Title: Bacteroides thetaiotaomicron BT_4538 site-specific DNA-methyltransferase (adenine-specific) (EC 2.1.1.72)

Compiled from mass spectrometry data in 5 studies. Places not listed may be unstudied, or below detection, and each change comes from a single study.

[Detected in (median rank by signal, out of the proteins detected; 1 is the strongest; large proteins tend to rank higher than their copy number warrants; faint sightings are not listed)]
* cultured cells  rank 880 of 1900 (4 studies, 770 to 1200)
* cultured cells (Bacteroides thetaiotaomicron with Agathobacter rectalis)  rank 930 of 2000 (1 study)

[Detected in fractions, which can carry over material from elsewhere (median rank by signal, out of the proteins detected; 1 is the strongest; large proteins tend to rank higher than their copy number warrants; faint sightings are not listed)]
* cultured cells, membranes  rank 950 of 3200 (1 study)

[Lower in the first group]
* rokA (glucokinase) deletion vs wild type — whole cells of Bacteroides thetaiotaomicron VPI-5482 — 1.7× (n=5)